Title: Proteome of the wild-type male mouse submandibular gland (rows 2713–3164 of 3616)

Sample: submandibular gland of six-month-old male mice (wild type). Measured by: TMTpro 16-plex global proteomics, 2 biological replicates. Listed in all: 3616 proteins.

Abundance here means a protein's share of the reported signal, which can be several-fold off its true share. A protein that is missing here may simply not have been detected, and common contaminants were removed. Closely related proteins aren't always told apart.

symbol	description	amount (ppm)
Mthfs	5-formyltetrahydrofolate cyclo-ligase	22
Trim25	E3 ubiquitin/ISG15 ligase TRIM25	22
Usp10	Ubiquitin carboxyl-terminal hydrolase 10	22
Vps11	Vacuolar protein sorting-associated protein 11 homolog	22
Swap70	Switch-associated protein 70	22
Abcb10	ATP-binding cassette sub-family B member 10, mitochondrial	22
Stk24	Serine/threonine-protein kinase 24	22
Yipf5	Protein YIPF5	22
Dr1	Protein Dr1	22
Sirpa	Tyrosine-protein phosphatase non-receptor type substrate 1	22
Aup1	Lipid droplet-regulating VLDL assembly factor AUP1	22
Abhd12	Lysophosphatidylserine lipase ABHD12	22
Nelfb	Negative elongation factor B	22
Arpp19	cAMP-regulated phosphoprotein 19	22
Tdrd3	Tudor domain-containing protein 3	22
Xpo4	Exportin-4	22
Arhgef16	Rho guanine nucleotide exchange factor 16	22
Nbeal2	Neurobeachin-like protein 2	22
Dnajc7	DnaJ homolog subfamily C member 7	22
Amfr	E3 ubiquitin-protein ligase AMFR	22
Pcgf2	Polycomb group RING finger protein 2	22
Aspscr1	Tether containing UBX domain for GLUT4	22
Mark2	Serine/threonine-protein kinase MARK2	22
Gyg1	Glycogenin-1	22
Supv3l1	ATP-dependent RNA helicase SUPV3L1, mitochondrial	22
Fnta	Protein farnesyltransferase/geranylgeranyltransferase type-1 subunit alpha	22
Jagn1	Protein jagunal homolog 1	22
Pnpt1	Polyribonucleotide nucleotidyltransferase 1, mitochondrial	22
Ppcs	Phosphopantothenate--cysteine ligase	22
Rmc1	Regulator of MON1-CCZ1 complex	22
Mtres1	Mitochondrial transcription rescue factor 1	22
Cpsf3	Cleavage and polyadenylation specificity factor subunit 3	21
Trmt112	Multifunctional methyltransferase subunit TRM112-like protein	21
Eogt	EGF domain-specific O-linked N-acetylglucosamine transferase	21
Col11a1	Collagen alpha-1(XI) chain	21
Prpsap1	Phosphoribosyl pyrophosphate synthase-associated protein 1	21
Vps37c	Vacuolar protein sorting-associated protein 37C	21
Bckdk	Branched-chain alpha-ketoacid dehydrogenase kinase	21
Fntb	Protein farnesyltransferase subunit beta	21
Ptpn9	Tyrosine-protein phosphatase non-receptor type 9	21
Pspc1	Paraspeckle component 1	21
Nif3l1	NIF3-like protein 1	21
Tbc1d9b	TBC1 domain family member 9B	21
Adissp	Adipose-secreted signaling protein	21
Stam2	Signal transducing adapter molecule 2	21
Urod	Uroporphyrinogen decarboxylase	21
Gtf2a1	Transcription initiation factor IIA subunit 1	21
Slc25a51	Mitochondrial nicotinamide adenine dinucleotide transporter SLC25A51	21
Tmlhe	Trimethyllysine dioxygenase, mitochondrial	21
Trappc6b	Trafficking protein particle complex subunit 6B	21
Ppp2r5e	Serine/threonine-protein phosphatase 2A 56 kDa regulatory subunit epsilon isoform	21
Tkfc	Triokinase/FMN cyclase	21
Mbd2	Methyl-CpG-binding domain protein 2	21
Tnpo3	Transportin-3	21
Raver1	Ribonucleoprotein PTB-binding 1	21
Kank4	KN motif and ankyrin repeat domain-containing protein 4	21
Abcc1	Multidrug resistance-associated protein 1	21
Rab11fip1	Rab11 family-interacting protein 1	21
Cnpy3	Protein canopy homolog 3	21
Slc44a2	Choline transporter-like protein 2	21
Tprkb	EKC/KEOPS complex subunit Tprkb	21
Abcb7	Iron-sulfur clusters transporter ABCB7, mitochondrial	21
Mtm1	Myotubularin	20
Sgta	Small glutamine-rich tetratricopeptide repeat-containing protein alpha	20
Casp8	Caspase-8	20
Araf	Serine/threonine-protein kinase A-Raf	20
Rabgef1	Rab5 GDP/GTP exchange factor	20
Gripap1	GRIP1-associated protein 1	20
Itih3	Inter-alpha-trypsin inhibitor heavy chain H3	20
Sorl1	Sortilin-related receptor	20
Tmf1	TATA element modulatory factor	20
Ankfy1	Rabankyrin-5	20
Adpgk	ADP-dependent glucokinase	20
Trappc11	Trafficking protein particle complex subunit 11	20
Timm23	Mitochondrial import inner membrane translocase subunit Tim23	20
Mrtfb	Myocardin-related transcription factor B	20
H2bc21	Histone H2B type 2-E	20
Rras2	Ras-related protein R-Ras2	20
Pigs	GPI-anchor transamidase component PIGS	20
Vamp7	Vesicle-associated membrane protein 7	20
Csnk1d	Casein kinase I isoform delta	20
Srsf10	Serine/arginine-rich splicing factor 10	20
Polb	DNA polymerase beta	20
Nup35	Nucleoporin NUP35	20
Ecsit	Evolutionarily conserved signaling intermediate in Toll pathway, mitochondrial	20
Acp6	Lysophosphatidic acid phosphatase type 6	20
Slc22a3	Solute carrier family 22 member 3	20
Ears2	Nondiscriminating glutamyl-tRNA synthetase EARS2, mitochondrial	20
Cers2	Ceramide synthase 2	20
Epn1	Epsin-1	20
Htatsf1	17S U2 SnRNP complex component HTATSF1	20
Nxn	Nucleoredoxin	20
Stat5b	Signal transducer and activator of transcription 5B	20
Lsm12	Protein LSM12	20
Upf2	Regulator of nonsense transcripts 2	20
Stambp	STAM-binding protein	20
Cpsf1	Cleavage and polyadenylation specificity factor subunit 1	19
Nup133	Nuclear pore complex protein Nup133	19
Camk2g	Calcium/calmodulin-dependent protein kinase type II subunit gamma	19
Ogfod3	2-oxoglutarate and iron-dependent oxygenase domain-containing protein 3	19
Rab24	Ras-related protein Rab-24	19
Kgd4	Alpha-ketoglutarate dehydrogenase component 4	19
Myadm	Myeloid-associated differentiation marker	19
Kif1b	Kinesin-like protein KIF1B	19
Git1	ARF GTPase-activating protein GIT1	19
Tmem168	Transmembrane protein 168	19
Ctss	Cathepsin S	19
Lclat1	Lysocardiolipin acyltransferase 1	19
Smarcd2	SWI/SNF-related matrix-associated actin-dependent regulator of chromatin subfamily D member 2	19
Vipas39	Spermatogenesis-defective protein 39 homolog	19
Itgb2	Integrin beta-2	19
Deptor	DEP domain-containing mTOR-interacting protein	19
Lyn	Tyrosine-protein kinase Lyn	19
Cds2	Phosphatidate cytidylyltransferase 2	19
Aifm2	Ferroptosis suppressor protein 1	19
Mrpl15	Large ribosomal subunit protein uL15m	19
Enoph1	Enolase-phosphatase E1	19
Fnbp1	Formin-binding protein 1	19
Eif2d	Eukaryotic translation initiation factor 2D	19
Ankrd13a	Ankyrin repeat domain-containing protein 13A	19
Tiprl	TIP41-like protein	19
Nasp	Nuclear autoantigenic sperm protein	19
Golph3l	Golgi phosphoprotein 3-like	19
Naaa	N-acylethanolamine-hydrolyzing acid amidase	19
Homer2	Homer protein homolog 2	19
Echdc2	Enoyl-CoA hydratase domain-containing protein 2, mitochondrial	19
Gtf2a2	Transcription initiation factor IIA subunit 2	19
Ubl4a	Ubiquitin-like protein 4A	19
Vps28	Vacuolar protein sorting-associated protein 28 homolog	19
Clstn1	Calsyntenin-1	19
Naa10	N-alpha-acetyltransferase 10	19
Ei24	Etoposide-induced protein 2.4	19
Fcho2	F-BAR domain only protein 2	18
Pafah2	Platelet-activating factor acetylhydrolase 2, cytoplasmic	18
Eif4ebp1	Eukaryotic translation initiation factor 4E-binding protein 1	18
Ighmbp2	DNA-binding protein SMUBP-2	18
Fgf1	Fibroblast growth factor 1	18
Prp4k	Serine/threonine-protein kinase PRP4 homolog	18
Coq8a	Atypical kinase COQ8A, mitochondrial	18
Syvn1	E3 ubiquitin-protein ligase synoviolin	18
Cpn2	Carboxypeptidase N subunit 2	18
Inppl1	Phosphatidylinositol 3,4,5-trisphosphate 5-phosphatase 2	18
RO60	RNA-binding protein Ro60	18
Impa2	Inositol monophosphatase 2	18
Smyd5	Protein-lysine N-trimethyltransferase SMYD5	18
Rad23a	UV excision repair protein RAD23 homolog A	18
Afg1l	AFG1-like ATPase	18
Lsm14a	Protein LSM14 homolog A	18
Ube2g2	Ubiquitin-conjugating enzyme E2 G2	18
Fbxo6	F-box only protein 6	18
Ccdc124	Coiled-coil domain-containing protein 124	18
Fbxo22	F-box only protein 22	18
Bcl2l13	Bcl-2-like protein 13	18
Mapk14	Mitogen-activated protein kinase 14	18
Stxbp1	Syntaxin-binding protein 1	18
Edem3	ER degradation-enhancing alpha-mannosidase-like protein 3	18
Alkbh5	RNA demethylase ALKBH5	18
Necap2	Adaptin ear-binding coat-associated protein 2	18
Snta1	Alpha-1-syntrophin	18
Ecm1	Extracellular matrix protein 1	18
Wfdc2	WAP four-disulfide core domain protein 2	18
Spag7	Sperm-associated antigen 7	18
Rtn1	Reticulon-1	18
Ints7	Integrator complex subunit 7	18
Dpf2	Zinc finger protein ubi-d4	18
Tanc1	Protein TANC1	18
Jmjd6	Bifunctional arginine demethylase and lysyl-hydroxylase JMJD6	18
Dguok	Deoxyguanosine kinase, mitochondrial	18
Washc2	WASH complex subunit 2	18
Eif2ak2	Interferon-induced, double-stranded RNA-activated protein kinase	18
Otud4	OTU domain-containing protein 4	18
Pgam5	Serine/threonine-protein phosphatase PGAM5, mitochondrial	18
Coq5	2-methoxy-6-polyprenyl-1,4-benzoquinol methylase, mitochondrial	18
Mrpl10	Large ribosomal subunit protein uL10m	17
Psph	Phosphoserine phosphatase	17
Shpk	Sedoheptulokinase	17
Vps50	Syndetin	17
Sin3a	Paired amphipathic helix protein Sin3a	17
Mrpl46	Large ribosomal subunit protein mL46	17
Focad	Focadhesin	17
Akap10	A-kinase anchor protein 10, mitochondrial	17
Stom	Stomatin	17
Rabgap1	Rab GTPase-activating protein 1	17
Dohh	Deoxyhypusine hydroxylase	17
Mthfd1l	Monofunctional C1-tetrahydrofolate synthase, mitochondrial	17
Dhodh	Dihydroorotate dehydrogenase (quinone), mitochondrial	17
Sp110	Sp110 nuclear body protein	17
Steep1	STING ER exit protein	17
Exosc9	Exosome complex component RRP45	17
Fblim1	Filamin-binding LIM protein 1	17
Chmp1b2	Charged multivesicular body protein 1B2	17
Hdhd3	Haloacid dehalogenase-like hydrolase domain-containing protein 3	17
Agpat3	1-acyl-sn-glycerol-3-phosphate acyltransferase gamma	17
Ppl	Periplakin	17
Ifih1	Interferon-induced helicase C domain-containing protein 1	17
Slc25a29	Mitochondrial basic amino acids transporter	17
Hspa12a	Heat shock 70 kDa protein 12A	17
Brox	BRO1 domain-containing protein BROX	17
Atp6v1b1	V-type proton ATPase subunit B, kidney isoform	17
Tbc1d13	TBC1 domain family member 13	17
Washc1	WASH complex subunit 1	17
Enpp4	Bis(5'-adenosyl)-triphosphatase enpp4	17
Csnk2a2	Casein kinase II subunit alpha'	17
Dpy30	Protein dpy-30 homolog	17
Htra2	Serine protease HTRA2, mitochondrial	17
Pus10	tRNA pseudouridine synthase Pus10	17
Cadm1	Cell adhesion molecule 1	17
Slc44a1	Choline transporter-like protein 1	17
Vcpip1	Deubiquitinating protein VCPIP1	17
Gtpbp4	GTP-binding protein 4	17
Fam50a	Protein FAM50A	17
Nbea	Neurobeachin	17
Cnot3	CCR4-NOT transcription complex subunit 3	17
Usp16	Ubiquitin carboxyl-terminal hydrolase 16	17
Lnpk	Endoplasmic reticulum junction formation protein lunapark	17
Usp24	Ubiquitin carboxyl-terminal hydrolase 24	17
Nrbp2	Nuclear receptor-binding protein 2	17
Acsl4	Long-chain-fatty-acid--CoA ligase 4	16
Coa6	Cytochrome c oxidase assembly factor 6 homolog	16
Rnps1	RNA-binding protein with serine-rich domain 1	16
Dennd2d	DENN domain-containing protein 2D	16
Xpo5	Exportin-5	16
Tom1l1	TOM1-like protein 1	16
Nt5c2	Cytosolic purine 5'-nucleotidase	16
Nfkb1	Nuclear factor NF-kappa-B p105 subunit	16
Gga2	ADP-ribosylation factor-binding protein GGA2	16
Psme3	Proteasome activator complex subunit 3	16
Dtymk	Thymidylate kinase	16
Tmem43	Transmembrane protein 43	16
Ivns1abp	Influenza virus NS1A-binding protein homolog	16
Ppp2r1b	Serine/threonine-protein phosphatase 2A 65 kDa regulatory subunit A beta isoform	16
Itprid2	Protein ITPRID2	16
Lyar	Cell growth-regulating nucleolar protein	16
Lrch1	Leucine-rich repeat and calponin homology domain-containing protein 1	16
Ppp4c	Serine/threonine-protein phosphatase 4 catalytic subunit	16
Exosc2	Exosome complex component RRP4	16
Hs2st1	Heparan sulfate 2-O-sulfotransferase 1	16
Mob4	MOB-like protein phocein	16
Polr2c	DNA-directed RNA polymerase II subunit RPB3	16
Nipsnap1	Protein NipSnap homolog 1	16
Ces2c	Acylcarnitine hydrolase	16
Exoc8	Exocyst complex component 8	16
Exoc3	Exocyst complex component 3	16
Znf185	Zinc finger protein 185	16
Cbfb	Core-binding factor subunit beta	16
Trim56	E3 ubiquitin-protein ligase TRIM56	16
Gatad2a	Transcriptional repressor p66 alpha	16
Opa3	Optic atrophy 3 protein homolog	16
Lsm4	U6 snRNA-associated Sm-like protein LSm4	16
Strn4	Striatin-4	16
Carm1	Histone-arginine methyltransferase CARM1	16
Mrps9	Small ribosomal subunit protein uS9m	16
Eif2b4	Translation initiation factor eIF2B subunit delta	16
Fam174b	Membrane protein FAM174B	16
Dpm3	Dolichol-phosphate mannosyltransferase subunit 3	16
Siglec1	Sialoadhesin	16
Nup58	Nucleoporin p58/p45	16
Epm2aip1	EPM2A-interacting protein 1	16
Ppm1h	Protein phosphatase 1H	16
Rnf121	E3 ubiquitin ligase Rnf121	15
Naa35	N-alpha-acetyltransferase 35, NatC auxiliary subunit	15
Fsd1l	FSD1-like protein	15
Tjp3	Tight junction protein ZO-3	15
Azgp1	Zinc-alpha-2-glycoprotein	15
Atxn2	Ataxin-2	15
Arhgap5	Rho GTPase-activating protein 5	15
Thoc7	THO complex subunit 7 homolog	15
Elp2	Elongator complex protein 2	15
Timm17b	Mitochondrial import inner membrane translocase subunit Tim17-B	15
Plvap	Plasmalemma vesicle-associated protein	15
Rab22a	Ras-related protein Rab-22A	15
Rab33b	Ras-related protein Rab-33B	15
Stx17	Syntaxin-17	15
Fth1	Ferritin heavy chain	15
Nudt16	U8 snoRNA-decapping enzyme	15
Ubr2	E3 ubiquitin-protein ligase UBR2	15
Cdk9	Cyclin-dependent kinase 9	15
Prpf3	U4/U6 small nuclear ribonucleoprotein Prp3	15
Rnaseh2a	Ribonuclease H2 subunit A	15
Tra2a	Transformer-2 protein homolog alpha	15
Prkab1	5'-AMP-activated protein kinase subunit beta-1	15
Xab2	Pre-mRNA-splicing factor SYF1	15
Mrps33	Small ribosomal subunit protein mS33	15
Ubxn1	UBX domain-containing protein 1	15
Diablo	Diablo IAP-binding mitochondrial protein	15
Ccdc91	Coiled-coil domain-containing protein 91	15
Nisch	Nischarin	15
Sigmar1	Sigma non-opioid intracellular receptor 1	15
Bcs1l	Mitochondrial chaperone BCS1	15
Itfg1	T-cell immunomodulatory protein	15
Phldb1	Pleckstrin homology-like domain family B member 1	15
Nxf1	Nuclear RNA export factor 1	15
Rpp25l	Ribonuclease P protein subunit p25-like protein	15
Mfsd6	Major facilitator superfamily domain-containing protein 6	15
Runx2	Runt-related transcription factor 2	15
Nup188	Nucleoporin NUP188	15
Nudt3	Diphosphoinositol polyphosphate phosphohydrolase 1	15
Iba57	Iron-sulfur cluster assembly factor IBA57, mitochondrial	15
Ube3c	Ubiquitin-protein ligase E3C	15
Rsl1d1	Ribosomal L1 domain-containing protein 1	15
Triobp	TRIO and F-actin-binding protein	15
Hacd3	Very-long-chain (3R)-3-hydroxyacyl-CoA dehydratase 3	15
Tmem167a	Protein kish-A	15
Ccny	Cyclin-Y	15
Mad1l1	Mitotic spindle assembly checkpoint protein MAD1	15
Pym1	Partner of Y14 and mago	15
L3hypdh	Trans-L-3-hydroxyproline dehydratase	15
Pisd	Phosphatidylserine decarboxylase proenzyme, mitochondrial	15
Parp4	Protein mono-ADP-ribosyltransferase PARP4	14
Mfge8	Lactadherin	14
Paf1	RNA polymerase II-associated factor 1 homolog	14
Rab9a	Ras-related protein Rab-9A	14
Ccdc51	Mitochondrial potassium channel	14
Gtf3c2	General transcription factor 3C polypeptide 2	14
Acp2	Lysosomal acid phosphatase	14
Mrpl4	Large ribosomal subunit protein uL4m	14
Pon1	Serum paraoxonase/arylesterase 1	14
Tax1bp1	Tax1-binding protein 1 homolog	14
Lpl	Lipoprotein lipase	14
Spg7	Mitochondrial inner membrane m-AAA protease component paraplegin	14
Csnk1g2	Casein kinase I isoform gamma-2	14
Twf2	Twinfilin-2	14
Pi4k2a	Phosphatidylinositol 4-kinase type 2-alpha	14
Coa3	Cytochrome c oxidase assembly factor 3 homolog, mitochondrial	14
Trappc13	Trafficking protein particle complex subunit 13	14
Erlin1	Erlin-1	14
Tmem102	Transmembrane protein 102	14
Commd7	COMM domain-containing protein 7	14
Septin11	Septin-11	14
Cirbp	Cold-inducible RNA-binding protein	14
Gca	Grancalcin	14
Dip2b	Disco-interacting protein 2 homolog B	14
Vrk3	Serine/threonine-protein kinase VRK3	14
Lancl1	Glutathione S-transferase LANCL1	14
Nipbl	Nipped-B-like protein	14
Sptlc1	Serine palmitoyltransferase 1	14
Emilin1	EMILIN-1	14
Fmr1	Fragile X messenger ribonucleoprotein 1	14
Pld1	Phospholipase D1	14
Pin1	Peptidyl-prolyl cis-trans isomerase NIMA-interacting 1	14
Fam3a	Protein FAM3A	14
Rwdd1	RWD domain-containing protein 1	14
Nudt12	NAD-capped RNA hydrolase NUDT12	14
Tmem30b	Cell cycle control protein 50B	14
Fbln5	Fibulin-5	14
Col2a1	Collagen alpha-1(II) chain	14
Ank1	Ankyrin-1	14
Serpina3n	Serine protease inhibitor A3N	14
Usp6nl	USP6 N-terminal-like protein	14
Ncbp3	Nuclear cap-binding protein subunit 3	14
Rpa1	Replication protein A 70 kDa DNA-binding subunit	14
Mrps28	Small ribosomal subunit protein bS1m	14
Dynlt1	Dynein light chain Tctex-type 1	14
Mrps16	Small ribosomal subunit protein bS16m	14
Lpin1	Phosphatidate phosphatase LPIN1	14
Alg1	Chitobiosyldiphosphodolichol beta-mannosyltransferase	14
Il1rap	Interleukin-1 receptor accessory protein	14
Nudt9	ADP-ribose pyrophosphatase, mitochondrial	14
Sqstm1	Sequestosome-1	14
Slc27a4	Long-chain fatty acid transport protein 4	14
Snx18	Sorting nexin-18	14
Ncam1	Neural cell adhesion molecule 1	14
Plpp3	Phospholipid phosphatase 3	14
Ciao2b	Cytosolic iron-sulfur assembly component 2B	14
Ap1g2	AP-1 complex subunit gamma-like 2	13
Gtf2f1	General transcription factor IIF subunit 1	13
Tbl3	Transducin beta-like protein 3	13
Hdac6	Protein deacetylase HDAC6	13
Nop2	28S rRNA (cytosine-C(5))-methyltransferase	13
Srsf9	Serine/arginine-rich splicing factor 9	13
Xpot	Exportin-T	13
Cds1	Phosphatidate cytidylyltransferase 1	13
Ube2o	(E3-independent) E2 ubiquitin-conjugating enzyme UBE2O	13
Atxn10	Ataxin-10	13
Necap1	Adaptin ear-binding coat-associated protein 1	13
Tex2	Testis-expressed protein 2	13
Tomm5	Mitochondrial import receptor subunit TOM5 homolog	13
Cobl	Protein cordon-bleu	13
Cherp	Calcium homeostasis endoplasmic reticulum protein	13
Etfrf1	Electron transfer flavoprotein regulatory factor 1	13
Chl1	Neural cell adhesion molecule L1-like protein	13
Entpd5	Ectonucleoside triphosphate diphosphohydrolase 5	13
Cdc42ep4	Cdc42 effector protein 4	13
Rcn3	Reticulocalbin-3	13
Adck1	AarF domain-containing protein kinase 1	13
Mrpl49	Large ribosomal subunit protein mL49	13
Cggbp1	CGG triplet repeat-binding protein 1	13
Sigirr	Single Ig IL-1-related receptor	13
Psen1	Presenilin-1	13
Ppwd1	Peptidylprolyl isomerase domain and WD repeat-containing protein 1	13
Riox2	Ribosomal oxygenase 2	13
Scamp2	Secretory carrier-associated membrane protein 2	13
Pdcl3	Phosducin-like protein 3	13
Akt1s1	Proline-rich AKT1 substrate 1	13
Wdr48	WD repeat-containing protein 48	13
Fxr2	RNA-binding protein FXR2	13
Rprd2	Regulation of nuclear pre-mRNA domain-containing protein 2	13
Man2b2	Epididymis-specific alpha-mannosidase	13
Ca5b	Carbonic anhydrase 5B, mitochondrial	13
Pithd1	PITH domain-containing protein 1	13
Rundc1	RUN domain-containing protein 1	13
Ccdc12	Coiled-coil domain-containing protein 12	13
Mtr	Methionine synthase	13
Avl9	Late secretory pathway protein AVL9 homolog	13
Armh3	Armadillo-like helical domain-containing protein 3	13
Pkn2	Serine/threonine-protein kinase N2	13
Dis3	Exosome complex exonuclease RRP44	13
Mrpl13	Large ribosomal subunit protein uL13m	13
Trim33	E3 ubiquitin-protein ligase TRIM33	13
Mov10	Putative helicase MOV-10	13
Slc17a5	Sialin	13
Atp1a2	Sodium/potassium-transporting ATPase subunit alpha-2	13
Mrps22	Small ribosomal subunit protein mS22	13
Yipf6	Protein YIPF6	13
Tma7	Translation machinery-associated protein 7	13
Lrrc8d	Volume-regulated anion channel subunit LRRC8D	13
Spryd4	SPRY domain-containing protein 4	13
Ppp1r10	Serine/threonine-protein phosphatase 1 regulatory subunit 10	12
Epb41l5	Band 4.1-like protein 5	12
Mtus1	Microtubule-associated tumor suppressor 1 homolog	12
Tmem126a	Transmembrane protein 126A	12
Txndc9	Thioredoxin domain-containing protein 9	12
Tmem238	Transmembrane protein 238	12
Rbbp7	Histone-binding protein RBBP7	12
Ttc1	Tetratricopeptide repeat protein 1	12
Coq4	Ubiquinone biosynthesis protein COQ4 homolog, mitochondrial	12
Slc33a1	Acetyl-coenzyme A transporter 1	12
Mrps5	Small ribosomal subunit protein uS5m	12
Snf8	Vacuolar-sorting protein SNF8	12
Emc10	ER membrane protein complex subunit 10	12
C8b	Complement component C8 beta chain	12
Bsnd	Barttin	12
Celsr3	Cadherin EGF LAG seven-pass G-type receptor 3	12
Arap1	Arf-GAP with Rho-GAP domain, ANK repeat and PH domain-containing protein 1	12
Galnt10	Polypeptide N-acetylgalactosaminyltransferase 10	12
Clcc1	Chloride channel CLIC-like protein 1	12
Paip2b	Polyadenylate-binding protein-interacting protein 2B	12
Braf	Serine/threonine-protein kinase B-raf	12
Alg9	Alpha-1,2-mannosyltransferase ALG9	12
Chmp6	Charged multivesicular body protein 6	12
Mms19	MMS19 nucleotide excision repair protein homolog	12
Map1s	Microtubule-associated protein 1S	12
Slc25a42	Mitochondrial coenzyme A transporter SLC25A42	12
Timm29	Mitochondrial import inner membrane translocase subunit Tim29	12
Abcb8	Mitochondrial potassium channel ATP-binding subunit	12
Trim2	Tripartite motif-containing protein 2	12
Tab1	TGF-beta-activated kinase 1 and MAP3K7-binding protein 1	12
Ncoa5	Nuclear receptor coactivator 5	12
Bin2	Bridging integrator 2	12
Eno2	Gamma-enolase	12
Bltp3b	Bridge-like lipid transfer protein family member 3B	12
Tbc1d17	TBC1 domain family member 17	12